## Proteome changes when human THP-1 monocytes differentiate into M0 macrophages with PMA [1-201 of 2418]

THP-1 monocytic leukemia cells were exposed to a low dose of the phorbol ester PMA for a day and then rested for four days, becoming adherent, macrophage-like cells that stop dividing. These M0 macrophages are compared with the undifferentiated suspension cells.

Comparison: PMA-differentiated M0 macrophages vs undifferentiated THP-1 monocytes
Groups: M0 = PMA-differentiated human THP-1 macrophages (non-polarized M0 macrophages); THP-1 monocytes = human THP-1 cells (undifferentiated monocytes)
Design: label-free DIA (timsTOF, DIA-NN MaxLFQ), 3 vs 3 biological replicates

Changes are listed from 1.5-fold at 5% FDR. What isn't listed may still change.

Of 5470 proteins compared, 1387 were higher and 1031 lower in “M0” than in “THP-1 monocytes”.

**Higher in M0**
{"Gene name": "APOE", "Description": "Apolipoprotein E", "Fold": "95-fold", "Consistent replicates": "3/3"}
{"Gene name": "GPNMB", "Description": "Transmembrane glycoprotein NMB", "Fold": "65-fold", "Consistent replicates": "3/3"}
{"Gene name": "ALOX5AP", "Description": "Arachidonate 5-lipoxygenase-activating protein", "Fold": "52-fold", "Consistent replicates": "3/3"}
{"Gene name": "PLD3", "Description": "5'-3' exonuclease PLD3", "Fold": "33-fold", "Consistent replicates": "3/3"}
{"Gene name": "CTSB", "Description": "Cathepsin B", "Fold": "29-fold", "Consistent replicates": "3/3"}
{"Gene name": "LGALS3", "Description": "Galectin-3", "Fold": "28-fold", "Consistent replicates": "3/3"}
{"Gene name": "ASAH1", "Description": "Acid ceramidase", "Fold": "24-fold", "Consistent replicates": "3/3"}
{"Gene name": "PTGS1", "Description": "Prostaglandin G/H synthase 1", "Fold": "22-fold", "Consistent replicates": "3/3"}
{"Gene name": "NT5E", "Description": "5'-nucleotidase", "Fold": "20-fold", "Consistent replicates": "3/3"}
{"Gene name": "ITGAM", "Description": "Integrin alpha-M", "Fold": "19-fold", "Consistent replicates": "3/3"}
{"Gene name": "TMT1A", "Description": "Thiol S-methyltransferase TMT1A", "Fold": "18-fold", "Consistent replicates": "3/3"}
{"Gene name": "PC", "Description": "Pyruvate carboxylase, mitochondrial", "Fold": "18-fold", "Consistent replicates": "3/3"}
{"Gene name": "FABP3", "Description": "Fatty acid-binding protein, heart", "Fold": "18-fold", "Consistent replicates": "3/3"}
{"Gene name": "NPL", "Description": "N-acetylneuraminate lyase", "Fold": "17-fold", "Consistent replicates": "3/3"}
{"Gene name": "ICAM1", "Description": "Intercellular adhesion molecule 1", "Fold": "17-fold", "Consistent replicates": "3/3"}
{"Gene name": "PADI2", "Description": "Protein-arginine deiminase type-2", "Fold": "16-fold", "Consistent replicates": "3/3"}
{"Gene name": "CTSD", "Description": "Cathepsin D", "Fold": "16-fold", "Consistent replicates": "3/3"}
{"Gene name": "ITGAX", "Description": "Integrin alpha-X", "Fold": "16-fold", "Consistent replicates": "3/3"}
{"Gene name": "IL1RN", "Description": "Interleukin-1 receptor antagonist protein", "Fold": "15-fold", "Consistent replicates": "3/3"}
{"Gene name": "SQOR", "Description": "Sulfide:quinone oxidoreductase, mitochondrial", "Fold": "15-fold", "Consistent replicates": "3/3"}
{"Gene name": "NIBAN2", "Description": "Protein Niban 2", "Fold": "15-fold", "Consistent replicates": "3/3"}
{"Gene name": "ANXA2", "Description": "Annexin A2", "Fold": "15-fold", "Consistent replicates": "3/3"}
{"Gene name": "LACTB", "Description": "Serine beta-lactamase-like protein LACTB, mitochondrial", "Fold": "14-fold", "Consistent replicates": "3/3"}
{"Gene name": "IL4I1", "Description": "L-amino-acid oxidase", "Fold": "14-fold", "Consistent replicates": "3/3"}
{"Gene name": "SCARB2", "Description": "Lysosome membrane protein 2", "Fold": "13-fold", "Consistent replicates": "3/3"}
{"Gene name": "CYBB", "Description": "NADPH oxidase 2", "Fold": "12-fold", "Consistent replicates": "3/3"}
{"Gene name": "MYO1E", "Description": "Unconventional myosin-Ie", "Fold": "12-fold", "Consistent replicates": "3/3"}
{"Gene name": "PLIN2", "Description": "Perilipin-2", "Fold": "12-fold", "Consistent replicates": "3/3"}
{"Gene name": "TCIRG1", "Description": "V-type proton ATPase 116 kDa subunit a 3", "Fold": "12-fold", "Consistent replicates": "3/3"}
{"Gene name": "P2RX4", "Description": "P2X purinoceptor 4", "Fold": "12-fold", "Consistent replicates": "3/3"}
{"Gene name": "DYSF", "Description": "Dysferlin", "Fold": "11-fold", "Consistent replicates": "3/3"}
{"Gene name": "CD9", "Description": "CD9 antigen", "Fold": "11-fold", "Consistent replicates": "3/3"}
{"Gene name": "FUCA1", "Description": "Tissue alpha-L-fucosidase", "Fold": "11-fold", "Consistent replicates": "3/3"}
{"Gene name": "SLC25A20", "Description": "Mitochondrial carnitine/acylcarnitine carrier protein", "Fold": "9.9-fold", "Consistent replicates": "3/3"}
{"Gene name": "CTSZ", "Description": "Cathepsin Z", "Fold": "9.5-fold", "Consistent replicates": "3/3"}
{"Gene name": "RAB7B", "Description": "Ras-related protein Rab-7b", "Fold": "9.4-fold", "Consistent replicates": "3/3"}
{"Gene name": "ICAM3", "Description": "Intercellular adhesion molecule 3", "Fold": "9.3-fold", "Consistent replicates": "3/3"}
{"Gene name": "FN1", "Description": "Fibronectin", "Fold": "8.5-fold", "Consistent replicates": "3/3"}
{"Gene name": "TMEM87B", "Description": "Transmembrane protein 87B", "Fold": "8.4-fold", "Consistent replicates": "3/3"}
{"Gene name": "EVL", "Description": "Ena/VASP-like protein", "Fold": "8.1-fold", "Consistent replicates": "3/3"}
{"Gene name": "CTTN", "Description": "Src substrate cortactin", "Fold": "8-fold", "Consistent replicates": "3/3"}
{"Gene name": "HMGCL", "Description": "Hydroxymethylglutaryl-CoA lyase, mitochondrial", "Fold": "7.8-fold", "Consistent replicates": "3/3"}
{"Gene name": "PI4K2A", "Description": "Phosphatidylinositol 4-kinase type 2-alpha", "Fold": "7.8-fold", "Consistent replicates": "3/3"}
{"Gene name": "NCF2", "Description": "Neutrophil cytosol factor 2", "Fold": "7.7-fold", "Consistent replicates": "3/3"}
{"Gene name": "TYROBP", "Description": "TYRO protein tyrosine kinase-binding protein", "Fold": "7.6-fold", "Consistent replicates": "3/3"}
{"Gene name": "PLEKHO2", "Description": "Pleckstrin homology domain-containing family O member 2", "Fold": "7.6-fold", "Consistent replicates": "3/3"}
{"Gene name": "S100A10", "Description": "Protein S100-A10", "Fold": "7.5-fold", "Consistent replicates": "3/3"}
{"Gene name": "GPC4", "Description": "Glypican-4", "Fold": "7.4-fold", "Consistent replicates": "3/3"}
{"Gene name": "TYMP", "Description": "Thymidine phosphorylase", "Fold": "7.3-fold", "Consistent replicates": "3/3"}
{"Gene name": "VIM", "Description": "Vimentin", "Fold": "7.3-fold", "Consistent replicates": "3/3"}
{"Gene name": "RAB13", "Description": "Ras-related protein Rab-13", "Fold": "7.2-fold", "Consistent replicates": "3/3"}

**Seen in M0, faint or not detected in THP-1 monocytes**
{"Symbol": "UPP1", "Description": "Uridine phosphorylase 1", "Replicates detected": "3/3"}
{"Symbol": "C5AR1", "Description": "C5a anaphylatoxin chemotactic receptor 1", "Replicates detected": "3/3"}
{"Symbol": "CRABP2", "Description": "Cellular retinoic acid-binding protein 2", "Replicates detected": "3/3"}
{"Symbol": "HMGA2", "Description": "High mobility group protein HMGI-C", "Replicates detected": "3/3"}
{"Symbol": "SLC37A2", "Description": "Glucose-6-phosphate exchanger SLC37A2", "Replicates detected": "3/3"}
{"Symbol": "SGSH", "Description": "N-sulphoglucosamine sulphohydrolase", "Replicates detected": "3/3"}
{"Symbol": "NES", "Description": "Nestin", "Replicates detected": "3/3"}
{"Symbol": "MMP9", "Description": "Matrix metalloproteinase-9", "Replicates detected": "3/3"}
{"Symbol": "CD14", "Description": "Monocyte differentiation antigen CD14", "Replicates detected": "3/3"}
{"Symbol": "CD36", "Description": "Platelet glycoprotein 4", "Replicates detected": "3/3"}
{"Symbol": "SLC29A3", "Description": "Equilibrative nucleoside transporter 3", "Replicates detected": "3/3"}
{"Symbol": "AGPAT4", "Description": "1-acyl-sn-glycerol-3-phosphate acyltransferase delta", "Replicates detected": "3/3"}
{"Symbol": "SEC14L2", "Description": "SEC14-like protein 2", "Replicates detected": "3/3"}
{"Symbol": "CKMT1A", "Description": "Creatine kinase U-type, mitochondrial", "Replicates detected": "3/3"}
{"Symbol": "ITGA3", "Description": "Integrin alpha-3", "Replicates detected": "3/3"}
{"Symbol": "MT-CYB", "Description": "Cytochrome b", "Replicates detected": "3/3"}
{"Symbol": "SPP1", "Description": "Osteopontin", "Replicates detected": "3/3"}
{"Symbol": "FMNL2", "Description": "Formin-like protein 2", "Replicates detected": "3/3"}
{"Symbol": "COL7A1", "Description": "Collagen alpha-1(VII) chain", "Replicates detected": "3/3"}
{"Symbol": "PLXDC2", "Description": "Plexin domain-containing protein 2", "Replicates detected": "3/3"}
{"Symbol": "SLC44A2", "Description": "Choline transporter-like protein 2", "Replicates detected": "3/3"}
{"Symbol": "CYB561A3", "Description": "Lysosomal membrane ascorbate-dependent ferrireductase CYB561A3", "Replicates detected": "3/3"}
{"Symbol": "ABI3", "Description": "ABI gene family member 3", "Replicates detected": "3/3"}
{"Symbol": "SLC7A8", "Description": "Large neutral amino acids transporter small subunit 2", "Replicates detected": "3/3"}
{"Symbol": "COL6A2", "Description": "Collagen alpha-2(VI) chain", "Replicates detected": "3/3"}
{"Symbol": "SDS", "Description": "L-serine dehydratase/L-threonine deaminase", "Replicates detected": "3/3"}
{"Symbol": "TNFAIP8L3", "Description": "Tumor necrosis factor alpha-induced protein 8-like protein 3", "Replicates detected": "3/3"}
{"Symbol": "AHNAK2", "Description": "Protein AHNAK2", "Replicates detected": "3/3"}
{"Symbol": "ITGB3", "Description": "Integrin beta-3", "Replicates detected": "3/3"}
{"Symbol": "SLC26A11", "Description": "Sodium-independent sulfate anion transporter", "Replicates detected": "3/3"}
{"Symbol": "TOMM40L", "Description": "Mitochondrial import receptor subunit TOM40B", "Replicates detected": "3/3"}
{"Symbol": "SPHK1", "Description": "Sphingosine kinase 1", "Replicates detected": "3/3"}
{"Symbol": "HSD17B6", "Description": "17-beta-hydroxysteroid dehydrogenase type 6", "Replicates detected": "3/3"}
{"Symbol": "SERPINB2", "Description": "Plasminogen activator inhibitor 2", "Replicates detected": "3/3"}
{"Symbol": "ITGA6", "Description": "Integrin alpha-6", "Replicates detected": "3/3"}
{"Symbol": "MERTK", "Description": "Tyrosine-protein kinase Mer", "Replicates detected": "3/3"}
{"Symbol": "SNCB", "Description": "Beta-synuclein", "Replicates detected": "3/3"}
{"Symbol": "C2", "Description": "Complement C2", "Replicates detected": "3/3"}
{"Symbol": "CD163", "Description": "Scavenger receptor cysteine-rich type 1 protein M130", "Replicates detected": "3/3"}
{"Symbol": "GLIPR1", "Description": "Glioma pathogenesis-related protein 1", "Replicates detected": "3/3"}
{"Symbol": "CNIH3", "Description": "Protein cornichon homolog 3", "Replicates detected": "3/3"}
{"Symbol": "FAP", "Description": "Prolyl endopeptidase FAP", "Replicates detected": "3/3"}
{"Symbol": "TIMP3", "Description": "Metalloproteinase inhibitor 3", "Replicates detected": "3/3"}
{"Symbol": "P2RY11", "Description": "P2Y purinoceptor 11", "Replicates detected": "3/3"}
{"Symbol": "FAM20C", "Description": "Extracellular serine/threonine protein kinase FAM20C", "Replicates detected": "3/3"}
{"Symbol": "SLFN5", "Description": "Schlafen family member 5", "Replicates detected": "3/3"}
{"Symbol": "GSDME", "Description": "Gasdermin-E", "Replicates detected": "3/3"}
{"Symbol": "ARHGAP10", "Description": "Rho GTPase-activating protein 10", "Replicates detected": "3/3"}
{"Symbol": "MAN1C1", "Description": "Mannosyl-oligosaccharide 1,2-alpha-mannosidase IC", "Replicates detected": "3/3"}
{"Symbol": "PTPRO", "Description": "Receptor-type tyrosine-protein phosphatase O", "Replicates detected": "3/3"}
{"Symbol": "GABARAPL1", "Description": "Gamma-aminobutyric acid receptor-associated protein-like 1", "Replicates detected": "3/3"}

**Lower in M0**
{"Symbol": "CTSG", "Description": "Cathepsin G", "Fold": "130-fold", "Consistent replicates": "3/3"}
{"Symbol": "RNASE2", "Description": "Non-secretory ribonuclease", "Fold": "26-fold", "Consistent replicates": "2/2"}
{"Symbol": "UHRF1", "Description": "E3 ubiquitin-protein ligase UHRF1", "Fold": "17-fold", "Consistent replicates": "3/3"}
{"Symbol": "IRF8", "Description": "Interferon regulatory factor 8", "Fold": "9.3-fold", "Consistent replicates": "2/2"}
{"Symbol": "CDK1", "Description": "Cyclin-dependent kinase 1", "Fold": "8.6-fold", "Consistent replicates": "3/3"}
{"Symbol": "MCM5", "Description": "DNA replication licensing factor MCM5", "Fold": "7.8-fold", "Consistent replicates": "3/3"}
{"Symbol": "PIK3AP1", "Description": "Phosphoinositide 3-kinase adapter protein 1", "Fold": "7.8-fold", "Consistent replicates": "3/3"}
{"Symbol": "DUT", "Description": "Deoxyuridine 5'-triphosphate nucleotidohydrolase, mitochondrial", "Fold": "7.6-fold", "Consistent replicates": "3/3"}
{"Symbol": "MCM2", "Description": "DNA replication licensing factor MCM2", "Fold": "7.3-fold", "Consistent replicates": "3/3"}
{"Symbol": "PDLIM1", "Description": "PDZ and LIM domain protein 1", "Fold": "7.3-fold", "Consistent replicates": "3/3"}
{"Symbol": "MCM6", "Description": "DNA replication licensing factor MCM6", "Fold": "7.1-fold", "Consistent replicates": "3/3"}
{"Symbol": "STMN1", "Description": "Stathmin", "Fold": "7-fold", "Consistent replicates": "3/3"}
{"Symbol": "MCM7", "Description": "DNA replication licensing factor MCM7", "Fold": "7-fold", "Consistent replicates": "3/3"}
{"Symbol": "MCM3", "Description": "DNA replication licensing factor MCM3", "Fold": "6.9-fold", "Consistent replicates": "3/3"}
{"Symbol": "SATB1", "Description": "DNA-binding protein SATB1", "Fold": "6.9-fold", "Consistent replicates": "3/3"}
{"Symbol": "SMC4", "Description": "Structural maintenance of chromosomes protein 4", "Fold": "6.9-fold", "Consistent replicates": "3/3"}
{"Symbol": "PM20D2", "Description": "Xaa-Arg dipeptidase", "Fold": "6.5-fold", "Consistent replicates": "3/3"}
{"Symbol": "NCAPD2", "Description": "Condensin complex subunit 1", "Fold": "6.5-fold", "Consistent replicates": "2/2"}
{"Symbol": "MCM4", "Description": "DNA replication licensing factor MCM4", "Fold": "6.2-fold", "Consistent replicates": "3/3"}
{"Symbol": "SMC2", "Description": "Structural maintenance of chromosomes protein 2", "Fold": "6-fold", "Consistent replicates": "3/3"}
{"Symbol": "HIRIP3", "Description": "HIRA-interacting protein 3", "Fold": "5.9-fold", "Consistent replicates": "2/2"}
{"Symbol": "RNASEH2C", "Description": "Ribonuclease H2 subunit C", "Fold": "5.8-fold", "Consistent replicates": "3/3"}
{"Symbol": "MPO", "Description": "Myeloperoxidase", "Fold": "5.8-fold", "Consistent replicates": "3/3"}
{"Symbol": "UAP1", "Description": "UDP-N-acetylhexosamine pyrophosphorylase", "Fold": "5.8-fold", "Consistent replicates": "3/3"}
{"Symbol": "TLE1", "Description": "Transducin-like enhancer protein 1", "Fold": "5.5-fold", "Consistent replicates": "2/2"}
{"Symbol": "PCNA", "Description": "Proliferating cell nuclear antigen", "Fold": "5.5-fold", "Consistent replicates": "3/3"}
{"Symbol": "ALDH2", "Description": "Aldehyde dehydrogenase, mitochondrial", "Fold": "5.4-fold", "Consistent replicates": "3/3"}
{"Symbol": "PHGDH", "Description": "D-3-phosphoglycerate dehydrogenase", "Fold": "5.3-fold", "Consistent replicates": "3/3"}
{"Symbol": "RRM1", "Description": "Ribonucleoside-diphosphate reductase large subunit", "Fold": "5.3-fold", "Consistent replicates": "3/3"}
{"Symbol": "KIFC1", "Description": "Kinesin-like protein KIFC1", "Fold": "5.2-fold", "Consistent replicates": "2/2"}
{"Symbol": "TOP2A", "Description": "DNA topoisomerase 2-alpha", "Fold": "5.2-fold", "Consistent replicates": "3/3"}
{"Symbol": "STING1", "Description": "Stimulator of interferon genes protein", "Fold": "5-fold", "Consistent replicates": "3/3"}
{"Symbol": "RNASEH2A", "Description": "Ribonuclease H2 subunit A", "Fold": "4.9-fold", "Consistent replicates": "3/3"}
{"Symbol": "MAD2L1", "Description": "Mitotic spindle assembly checkpoint protein MAD2A", "Fold": "4.8-fold", "Consistent replicates": "3/3"}
{"Symbol": "PYCR1", "Description": "Pyrroline-5-carboxylate reductase 1, mitochondrial", "Fold": "4.8-fold", "Consistent replicates": "3/3"}
{"Symbol": "CD82", "Description": "CD82 antigen", "Fold": "4.8-fold", "Consistent replicates": "3/3"}
{"Symbol": "TRIP13", "Description": "Pachytene checkpoint protein 2 homolog", "Fold": "4.8-fold", "Consistent replicates": "3/3"}
{"Symbol": "ARHGAP15", "Description": "Rho GTPase-activating protein 15", "Fold": "4.7-fold", "Consistent replicates": "3/3"}
{"Symbol": "TDRD7", "Description": "Tudor domain-containing protein 7", "Fold": "4.6-fold", "Consistent replicates": "3/3"}
{"Symbol": "ITGA4", "Description": "Integrin alpha-4", "Fold": "4.6-fold", "Consistent replicates": "3/3"}
{"Symbol": "HSPA4L", "Description": "Heat shock 70 kDa protein 4L", "Fold": "4.6-fold", "Consistent replicates": "3/3"}
{"Symbol": "NASP", "Description": "Nuclear autoantigenic sperm protein", "Fold": "4.6-fold", "Consistent replicates": "3/3"}
{"Symbol": "SLC7A1", "Description": "High affinity cationic amino acid transporter 1", "Fold": "4.6-fold", "Consistent replicates": "2/2"}
{"Symbol": "GTSF1", "Description": "Gametocyte-specific factor 1", "Fold": "4.5-fold", "Consistent replicates": "3/3"}
{"Symbol": "FASN", "Description": "Fatty acid synthase", "Fold": "4.4-fold", "Consistent replicates": "3/3"}
{"Symbol": "EIF4EBP1", "Description": "Eukaryotic translation initiation factor 4E-binding protein 1", "Fold": "4.4-fold", "Consistent replicates": "3/3"}
{"Symbol": "GRK2", "Description": "Beta-adrenergic receptor kinase 1", "Fold": "4.4-fold", "Consistent replicates": "3/3"}
{"Symbol": "FAM107B", "Description": "Protein FAM107B", "Fold": "4.4-fold", "Consistent replicates": "3/3"}
{"Symbol": "CBS", "Description": "Cystathionine beta-synthase", "Fold": "4.3-fold", "Consistent replicates": "2/2"}
{"Symbol": "MICAL1", "Description": "[F-actin]-monooxygenase MICAL1", "Fold": "4.3-fold", "Consistent replicates": "3/3"}

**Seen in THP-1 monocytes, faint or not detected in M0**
{"Gene": "ELANE", "Protein": "Neutrophil elastase", "Replicates detected": "3/3"}
{"Gene": "AZU1", "Protein": "Azurocidin", "Replicates detected": "3/3"}
{"Gene": "SH2D3C", "Protein": "SH2 domain-containing protein 3C", "Replicates detected": "3/3"}
{"Gene": "BCL7A", "Protein": "B-cell CLL/lymphoma 7 protein family member A", "Replicates detected": "3/3"}
{"Gene": "PPP1R27", "Protein": "Protein phosphatase 1 regulatory subunit 27", "Replicates detected": "3/3"}
{"Gene": "FADS2", "Protein": "Acyl-CoA 6-desaturase", "Replicates detected": "3/3"}
{"Gene": "IMPA2", "Protein": "Inositol monophosphatase 2", "Replicates detected": "3/3"}
{"Gene": "GOLGA8Q", "Protein": "Golgin subfamily A member 8Q", "Replicates detected": "3/3"}
{"Gene": "DACH1", "Protein": "Dachshund homolog 1", "Replicates detected": "3/3"}
{"Gene": "TYMS", "Protein": "Thymidylate synthase", "Replicates detected": "3/3"}
{"Gene": "HOXA10", "Protein": "Homeobox protein Hox-A10", "Replicates detected": "3/3"}
{"Gene": "PBK", "Protein": "Lymphokine-activated killer T-cell-originated protein kinase", "Replicates detected": "3/3"}
{"Gene": "PRSS57", "Protein": "Serine protease 57", "Replicates detected": "3/3"}
{"Gene": "DLG1", "Protein": "Disks large homolog 1", "Replicates detected": "3/3"}
{"Gene": "RASGRP2", "Protein": "RAS guanyl-releasing protein 2", "Replicates detected": "3/3"}
{"Gene": "PRSS12", "Protein": "Neurotrypsin", "Replicates detected": "3/3"}
{"Gene": "SESN2", "Protein": "Sestrin-2", "Replicates detected": "3/3"}
{"Gene": "FADS1", "Protein": "Acyl-CoA (8-3)-desaturase", "Replicates detected": "3/3"}
{"Gene": "MYB", "Protein": "Transcriptional activator Myb", "Replicates detected": "3/3"}
{"Gene": "ATXN7L3B", "Protein": "Ataxin-7-like protein 3B", "Replicates detected": "3/3"}
{"Gene": "CDC20", "Protein": "Cell division cycle protein 20 homolog", "Replicates detected": "3/3"}
{"Gene": "TESC", "Protein": "Calcineurin B homologous protein 3", "Replicates detected": "3/3"}
{"Gene": "MLC1", "Protein": "Membrane protein MLC1", "Replicates detected": "3/3"}
{"Gene": "SPTB", "Protein": "Spectrin beta chain, erythrocytic", "Replicates detected": "3/3"}
{"Gene": "CKS1B", "Protein": "Cyclin-dependent kinases regulatory subunit 1", "Replicates detected": "3/3"}
{"Gene": "KIF4A", "Protein": "Chromosome-associated kinesin KIF4A", "Replicates detected": "3/3"}
{"Gene": "LAMP5", "Protein": "Lysosome-associated membrane glycoprotein 5", "Replicates detected": "3/3"}
{"Gene": "GPT2", "Protein": "Alanine aminotransferase 2", "Replicates detected": "3/3"}
{"Gene": "EBF3", "Protein": "Transcription factor COE3", "Replicates detected": "3/3"}
{"Gene": "ATF7IP", "Protein": "Activating transcription factor 7-interacting protein 1", "Replicates detected": "3/3"}
{"Gene": "KIF11", "Protein": "Kinesin-like protein KIF11", "Replicates detected": "3/3"}
{"Gene": "LIN54", "Protein": "Protein lin-54 homolog", "Replicates detected": "3/3"}
{"Gene": "DHFR", "Protein": "Dihydrofolate reductase", "Replicates detected": "3/3"}
{"Gene": "CCNB2", "Protein": "G2/mitotic-specific cyclin-B2", "Replicates detected": "3/3"}
{"Gene": "CEBPD", "Protein": "CCAAT/enhancer-binding protein delta", "Replicates detected": "3/3"}
{"Gene": "GFI1", "Protein": "Zinc finger protein Gfi-1", "Replicates detected": "3/3"}
{"Gene": "UBE2C", "Protein": "Ubiquitin-conjugating enzyme E2 C", "Replicates detected": "3/3"}
{"Gene": "KIF14", "Protein": "Kinesin-like protein KIF14", "Replicates detected": "3/3"}
{"Gene": "KIF23", "Protein": "Kinesin-like protein KIF23", "Replicates detected": "3/3"}
{"Gene": "GCFC2", "Protein": "Intron Large complex component GCFC2", "Replicates detected": "3/3"}
{"Gene": "SCML2", "Protein": "Sex comb on midleg-like protein 2", "Replicates detected": "3/3"}
{"Gene": "NCAPG2", "Protein": "Condensin-2 complex subunit G2", "Replicates detected": "3/3"}
{"Gene": "CCNB1", "Protein": "G2/mitotic-specific cyclin-B1", "Replicates detected": "3/3"}
{"Gene": "ADD2", "Protein": "Beta-adducin", "Replicates detected": "3/3"}
{"Gene": "PRIM1", "Protein": "DNA primase small subunit", "Replicates detected": "3/3"}
{"Gene": "UBE2T", "Protein": "Ubiquitin-conjugating enzyme E2 T", "Replicates detected": "3/3"}
{"Gene": "EGFL7", "Protein": "Epidermal growth factor-like protein 7", "Replicates detected": "3/3"}
{"Gene": "AURKA", "Protein": "Aurora kinase A", "Replicates detected": "3/3"}
{"Gene": "CEP152", "Protein": "Centrosomal protein of 152 kDa", "Replicates detected": "3/3"}

DNA replication and mitosis proteins (MCM helicase subunits, PCNA, CDK1, condensin) and azurophil granule proteins such as cathepsin G, neutrophil elastase, azurocidin and myeloperoxidase fall as the cells exit the cell cycle and mature. Lysosomal enzymes, lipid-handling proteins such as APOE and perilipin-2, and myeloid surface proteins including CD14, CD36, TREM2 and integrins alpha-M and alpha-X rise. Differentiation reshapes a large part of the proteome, so many proteins change.